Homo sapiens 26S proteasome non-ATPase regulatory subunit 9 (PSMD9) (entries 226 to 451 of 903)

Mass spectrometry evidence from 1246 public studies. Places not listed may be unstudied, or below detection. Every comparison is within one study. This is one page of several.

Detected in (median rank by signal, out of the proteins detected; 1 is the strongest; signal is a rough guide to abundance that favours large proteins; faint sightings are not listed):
• glioblastoma cells: rank 1500 of 6800 (4 studies, 940 to 2300)
• left ventricle: rank 1300 of 5000 (5 studies, 980 to 3200)
• patient-derived tumoroids: rank 1500 of 6600 (1 study)
• PANC-1 and stellate cell co-culture: rank 870 of 2200 (1 study)
• monocyte-derived mature dendritic cells (Homo sapiens with Human alphaherpesvirus 1): rank 1200 of 3900 (1 study)
• kidney tubular epithelial cells: rank 1800 of 9200 (1 study)
• jejunal mucosa: rank 1500 of 6400 (1 study)
• prostate cancer organoids: rank 1600 of 7100 (1 study)
• trophoblast stem cells: rank 1400 of 5200 (2 studies, 1100 to 1600)
• SW620 cells: rank 1500 of 6700 (4 studies, 1500 to 1900)
• tumor: rank 1500 of 6200 (1 study)
• LNCaP-abl cells: rank 820 of 1900 (1 study)
• KG-1a cells: rank 1500 of 6000 (1 study)
• B-ALL cells: rank 810 of 1800 (1 study)
• pericytes (Homo sapiens with Severe acute respiratory syndrome coronavirus 2): rank 1500 of 6500 (1 study)
• pelvis bone marrow: rank 1400 of 5500 (1 study)
• SKOV3-IP1 cells: rank 1500 of 6300 (1 study)
• nasal secretions: rank 710 of 1400 (1 study)
• HGEK-16 gingival keratinocytes (Homo sapiens with Aggregatibacter actinomycetemcomitans): rank 1100 of 3300 (1 study)
• lung endothelial cells: rank 1800 of 8500 (1 study)
• breast: rank 1600 of 6600 (2 studies, 1500 to 1600)
• MRC-5 cells (Homo sapiens with Simian adenovirus Y25 with Severe acute respiratory syndrome coronavirus 2): rank 1500 of 5900 (1 study)
• HAP1 cells: rank 1600 of 7100 (11 studies, middle half 1100 to 2100)
• skull: rank 1200 of 4200 (2 studies, 960 to 1500)
• KG-1 cells: rank 1500 of 6000 (1 study)
• Merkel cell carcinoma xenograft tumor (Homo sapiens with Mus musculus): rank 2000 of 11000 (1 study)
• CD4+ CAR-T cells: rank 1400 of 5100 (1 study)
• SEM cells: rank 1700 of 8100 (1 study)
• RS4;11 cells: rank 1500 of 5800 (1 study)
• KARPAS-45 cells: rank 1100 of 3400 (1 study)
• LP-1 cells: rank 1800 of 8100 (1 study)
• SH-SY5Y cells: rank 1700 of 7500 (13 studies, middle half 1400 to 2100)
• OCI-AML2 cells: rank 1400 of 5200 (2 studies, 990 to 1800)
• dental pulp stem cells: rank 1300 of 4400 (1 study)
• U251 cells: rank 1400 of 5400 (3 studies, 1200 to 1700)
• mature monocyte-derived dendritic cells (Homo sapiens with human herpesvirus 1): rank 1200 of 3800 (1 study)
• platelets: rank 1200 of 3500 (5 studies, 830 to 1700)
• T cells: rank 1200 of 3700 (7 studies, 700 to 1600)
• naive T cells: rank 1400 of 5400 (1 study)
• A549-ACE2 cells (Homo sapiens with Severe acute respiratory syndrome coronavirus 2): rank 1500 of 5700 (3 studies, 1100 to 1700)
• BJ-5ta cells: rank 1600 of 6400 (1 study)
• H4 neuroglioma cells: rank 1200 of 3500 (1 study)
• K562 cells: rank 1500 of 5900 (23 studies, middle half 1100 to 1800)
• A549 cells (Homo sapiens with Influenza A virus): rank 1700 of 7100 (4 studies, 850 to 3400)
• A549 cells (Homo sapiens with Simian adenovirus Y25 with Severe acute respiratory syndrome coronavirus 2): rank 1600 of 6400 (1 study)
• ovarian tumor: rank 1700 of 7300 (3 studies, 1200 to 1700)
• HMC3 cells: rank 1800 of 8100 (2 studies, 1600 to 2000)
• HaCaT cells (Homo sapiens with Human alphaherpesvirus 1): rank 1500 of 5800 (1 study)
• alveolar type 2 epithelial cells: rank 1000 of 2600 (1 study)
• memory T cells: rank 1500 of 5500 (1 study)
• pancreas: rank 1600 of 6300 (2 studies, 1400 to 1800)
• adrenal gland: rank 1600 of 6300 (3 studies, 1500 to 1800)
• femoral artery: rank 1200 of 3600 (1 study)
• esophagus: rank 1400 of 4600 (4 studies, 1000 to 1800)
• gastric cancer cell lines: rank 1700 of 7500 (1 study)
• kidney endothelial cells: rank 1800 of 8500 (1 study)
• cardiac endothelial cells: rank 1800 of 8400 (1 study)
• ES-2 cells: rank 1400 of 4800 (1 study)
• SNU-387 cells: rank 1600 of 6300 (2 studies, 1000 to 2100)
• DKFZ-BT66 cells: rank 1500 of 5700 (1 study)
• NIH:OVCAR-3 cells: rank 1400 of 4900 (1 study)
• ECRF24 cells: rank 1200 of 3300 (1 study)
• MDA-MB-436 cells: rank 820 of 1600 (1 study)
• KGN cells: rank 1300 of 4100 (3 studies, 1200 to 1400)
• peripheral blood mononuclear cells: rank 1600 of 6100 (4 studies, 770 to 3000)
• NCI-H1975 cells: rank 1800 of 7900 (1 study)
• H1944 cells: rank 1000 of 2700 (1 study)
• gingiva: rank 770 of 1400 (1 study)
• pancreatic stellate cells: rank 1000 of 2600 (2 studies, 670 to 1400)
• PLB-985 cells: rank 1600 of 5900 (1 study)
• RPTEC/TERT1 cells: rank 1200 of 3300 (2 studies)
• UT-7 cells: rank 1600 of 5900 (1 study)
• bronchial epithelial cells: rank 1400 of 4600 (2 studies, 1200 to 1600)
• brain endothelial cells: rank 1900 of 8500 (1 study)
• H292 cells: rank 840 of 1700 (1 study)
• WM239A cells: rank 1700 of 7200 (1 study)
• lung: rank 1300 of 4000 (8 studies, middle half 1200 to 1700)
• coronary artery endothelial cells: rank 1300 of 3900 (4 studies, 1100 to 1400)
• surgical drain fluid: rank 840 of 1700 (1 study)
• HEK293 cells: rank 1600 of 6000 (45 studies, middle half 1300 to 2200)
• tear fluid: rank 1100 of 3000 (5 studies, 590 to 1300)
• leukocytes: rank 610 of 880 (1 study)
• A375R cells: rank 1500 of 5600 (1 study)
• liver endothelial cells: rank 1900 of 8400 (1 study)
• HSB-2 cells: rank 1200 of 3300 (1 study)
• H460 cells: rank 1400 of 4800 (2 studies, 1400 to 1500)
• bone marrow mesenchymal progenitor cells: rank 1200 of 3500 (1 study)
• Mono-Mac-6 cells: rank 1600 of 6000 (1 study)
• stem cell-derived islets: rank 1400 of 4700 (1 study)
• GSC456 glioblastoma stem cells: rank 1700 of 7000 (1 study)
• SUP-T1 cells: rank 1100 of 2700 (2 studies, 980 to 1200)
• Calu-3 cells (Homo sapiens with Severe acute respiratory syndrome coronavirus 2): rank 1800 of 7400 (3 studies, 1200 to 2700)
• Caco-2 cells: rank 1500 of 5200 (5 studies, 1300 to 1700)
• bone marrow stromal cells: rank 1100 of 2800 (2 studies, 740 to 1500)
• medulloblastoma tumor: rank 1900 of 8300 (1 study)
• cervical squamous cell carcinoma cells: rank 1700 of 6300 (1 study)
• LN-18 cells: rank 1000 of 2300 (1 study)
• HCA2 fibroblasts: rank 930 of 2000 (1 study)
• RKO cells: rank 1500 of 5200 (9 studies, middle half 1300 to 2300)
• blood outgrowth endothelial cells: rank 1900 of 8300 (1 study)
• SW480 and SW620 cells: rank 1300 of 3700 (1 study)
• regulatory T cells: rank 1200 of 3100 (1 study)
• NB1 cells: rank 1900 of 8300 (2 studies, 1700 to 2100)
• breast tumor: rank 1400 of 4600 (5 studies, 620 to 1800)
• HGEK-16 gingival keratinocytes: rank 1200 of 3100 (1 study)
• RPE1 cells: rank 1300 of 3800 (4 studies, 1000 to 1500)
• colorectal adenoma: rank 1500 of 5200 (2 studies, 1200 to 1900)
• SUM159PT cells: rank 1600 of 5600 (5 studies, 720 to 2400)
• skin fibroblasts: rank 1300 of 3900 (8 studies, middle half 1200 to 1600)
• meninges: rank 1200 of 3100 (1 study)
• neuroblastoma cells: rank 1100 of 2700 (2 studies, 360 to 1900)
• SET-2 cells: rank 1600 of 5900 (1 study)
• A549-hACE2 cells (Homo sapiens with Severe acute respiratory syndrome coronavirus 2): rank 1700 of 6700 (1 study)
• Huh1 cells: rank 1600 of 5900 (2 studies, 780 to 2500)
• CD3+ T cells: rank 1200 of 3100 (1 study)
• BT40 cells: rank 1500 of 4600 (1 study)
• UM-UC-3 cells: rank 1500 of 5200 (1 study)
• mature monocyte-derived dendritic cells: rank 1300 of 3800 (1 study)
• colon goblet cells: rank 1800 of 6800 (1 study)
• LS174T cells: rank 1500 of 4700 (2 studies, 1400 to 1600)
• UMRC-2 cells: rank 1100 of 2400 (1 study)
• cerebral organoids: rank 1700 of 6100 (7 studies, 1000 to 3600)
• 1321N1 cells: rank 2200 of 11000 (1 study)
• A549-ACE2 cells: rank 1600 of 5700 (3 studies, 1100 to 1800)
• substantia nigra: rank 1500 of 5000 (2 studies, 1500 to 1600)
• Caki-1 cells: rank 1100 of 2800 (2 studies, 1000 to 1300)
• pericytes (Homo sapiens with Human immunodeficiency virus 1 with Severe acute respiratory syndrome coronavirus 2): rank 1700 of 6500 (1 study)
• cancer-associated fibroblasts: rank 1800 of 6700 (2 studies, 1400 to 2100)
• A375 cells: rank 1700 of 6000 (13 studies, middle half 1300 to 2300)
• JHOC-5 cells: rank 1800 of 6900 (2 studies, 1600 to 2000)
• SNU-423 cells: rank 1800 of 6600 (1 study)
• HFFF-TERT fibroblasts: rank 1800 of 6900 (2 studies, 1700 to 1900)
• iPSC-derived retinal pigment epithelium: rank 1900 of 7600 (1 study)
• MRC-5 cells: rank 1500 of 4700 (2 studies, 1400 to 1600)
• sonicate fluid: rank 940 of 1900 (2 studies, 540 to 1300)
• SK-BR-3 cells: rank 1600 of 5700 (2 studies, 800 to 2500)
• blood platelets: rank 960 of 1900 (3 studies, 810 to 1100)
• ACH-3P cells: rank 1100 of 2600 (1 study)
• HFFF-TERT fibroblasts (Homo sapiens with Vaccinia virus): rank 1800 of 6900 (2 studies, 1700 to 1900)
• HL-60 cells: rank 1500 of 4800 (4 studies, 460 to 2200)
• RERF-LC-KJ cells: rank 1300 of 3300 (1 study)
• mural thrombus: rank 920 of 1700 (1 study)
• U937 cells: rank 1600 of 5400 (6 studies, 790 to 2400)
• endometrium: rank 1400 of 4000 (1 study)
• podocytes: rank 1100 of 2700 (2 studies, 1100 to 1200)
• prostate: rank 1100 of 2500 (3 studies, 1000 to 1600)
• neural stem cell spheroids: rank 1100 of 2600 (1 study)
• iPSC-derived microglia: rank 1800 of 6500 (3 studies, 1000 to 1800)
• pancreatic tumor: rank 1600 of 5100 (4 studies, 1200 to 3400)
• conventional CD4+ T cells: rank 1200 of 3000 (1 study)
• MM.1S cells: rank 1700 of 5600 (8 studies, middle half 1300 to 2300)
• Calu-3 cells: rank 1900 of 7400 (2 studies, 1300 to 2500)
• PL45 cells: rank 1100 of 2500 (1 study)
• iPSC-derived neural stem cells (Homo sapiens with Zika virus): rank 860 of 1500 (1 study)
• EOL-1 cells: rank 1700 of 5900 (1 study)
• IGROV1 cells: rank 1600 of 5200 (1 study)
• LS1034 cells: rank 2000 of 7900 (1 study)
• BE(2)-C cells: rank 1600 of 5400 (2 studies, 1500 to 1800)
• SU-DIPGXIII cells: rank 1100 of 2600 (1 study)
• LUHMES cells: rank 1500 of 4700 (2 studies, 1300 to 1800)
• ALL-SIL cells: rank 1300 of 3300 (1 study)
• HEK293T cells: rank 1700 of 5500 (42 studies, middle half 1200 to 2300)
• primary hepatocytes: rank 1600 of 5400 (2 studies, 1600 to 1700)
• thymus: rank 1200 of 3100 (1 study)
• A-498 cells: rank 1600 of 5300 (2 studies, 1100 to 2200)
• colon: rank 1500 of 4400 (6 studies, 1000 to 2200)
• A549-hACE2 cells: rank 1800 of 6700 (1 study)
• adipose-derived stem cells: rank 1200 of 3100 (1 study)
• medulloblastoma: rank 2000 of 7700 (2 studies, 1900 to 2100)
• heart: rank 1300 of 3500 (4 studies, 900 to 2200)
• HT-29 cells: rank 2000 of 7500 (5 studies, 1000 to 2500)
• CCRF-CEM cells: rank 1400 of 3600 (1 study)
• liver metastasis: rank 1900 of 7000 (1 study)
• A431 cells: rank 1800 of 6200 (4 studies, 600 to 3100)
• cancer cell lines: rank 1900 of 6900 (2 studies, 1300 to 2500)
• glioma stem cells: rank 2100 of 8500 (2 studies, 1800 to 2400)
• C1R cells: rank 1100 of 2200 (1 study)
• PC-3 and PC-3M cells: rank 1200 of 2600 (1 study)
• placenta: rank 1100 of 2500 (1 study)
• pancreatic neuroendocrine neoplasm: rank 1900 of 7000 (1 study)
• foreskin fibroblasts: rank 1200 of 3000 (3 studies, 1100 to 1400)
• C3A cells: rank 1300 of 3400 (1 study)
• oral squamous cell carcinoma: rank 1500 of 4600 (1 study)
• SW1463 cells: rank 2100 of 8600 (1 study)
• NCI-H1568 cells: rank 1900 of 7200 (1 study)
• PEER cells: rank 1300 of 3400 (1 study)
• HUVEC-CS cells: rank 1800 of 5900 (1 study)
• HPNE cells: rank 1600 of 4900 (1 study)
• transplanted colon organoids: rank 1600 of 4700 (1 study)
• HMy2.C1R cells: rank 2000 of 7700 (1 study)
• Flp-In T-REx 293 cells: rank 2100 of 8300 (1 study)
• lentoid bodies: rank 2100 of 8700 (1 study)
• LOUCY cells: rank 1400 of 3600 (1 study)
• iPSC-derived myoblasts: rank 1700 of 5700 (1 study)
• bone marrow mesenchymal stem cells: rank 1400 of 4000 (3 studies, 330 to 2100)
• liver sinusoidal endothelial cells: rank 1900 of 6800 (1 study)
• internal thoracic artery endothelial cells: rank 1300 of 3000 (1 study)
• aortic endothelial cells: rank 1800 of 6100 (2 studies, 1600 to 2000)
• HEL92.1.7 cells: rank 1800 of 5800 (1 study)
• umbilical vein endothelial cells: rank 1700 of 5400 (5 studies, 1100 to 2100)
• H1975 cells: rank 1300 of 3000 (1 study)
• HPB-ALL cells: rank 1300 of 3200 (1 study)
• GP2d cells: rank 1800 of 6200 (1 study)
• monocyte-derived macrophages: rank 1600 of 5000 (8 studies, middle half 1500 to 1900)
• OMM2.5 cells: rank 1300 of 3400 (1 study)
• MAST109 cells: rank 2200 of 8700 (1 study)
• A1847 cells: rank 1500 of 4400 (1 study)
• HBEC3-KT cells: rank 1600 of 4600 (1 study)
• MOLT-4 cells: rank 1700 of 5600 (2 studies, 1400 to 2100)
• RPMI-8226 cells: rank 1800 of 6200 (2 studies, 1400 to 2300)
• THP-1 macrophages: rank 1700 of 5200 (6 studies, 1000 to 3800)
• keratinocytes: rank 1500 of 4100 (6 studies, 1000 to 2100)
• right ventricle myocardium: rank 1200 of 2600 (1 study)
• Mast97 cells: rank 2200 of 8700 (1 study)
• myotubes: rank 1400 of 3500 (2 studies, 930 to 1800)
• MM6 cells: rank 1800 of 5900 (1 study)
• coronary artery smooth muscle cells: rank 1400 of 3600 (2 studies, 1200 to 1600)
• OCI-AML5 cells: rank 1800 of 5900 (1 study)
• pluripotent stem cells: rank 1800 of 5600 (1 study)
• CD4+CCR6+ T cells: rank 1700 of 5000 (1 study)
• iPSC-derived neural stem cells (Homo sapiens with Dengue virus): rank 910 of 1500 (1 study)
• A549 cells (Homo sapiens with Human adenovirus C serotype 5): rank 1800 of 5600 (1 study)
• tonsil: rank 1700 of 5000 (1 study)
• AML cells: rank 1800 of 5800 (4 studies, 870 to 2000)
• monocytes: rank 1300 of 2900 (4 studies, 640 to 1700)
• iPSC-derived neural stem cells: rank 920 of 1500 (1 study)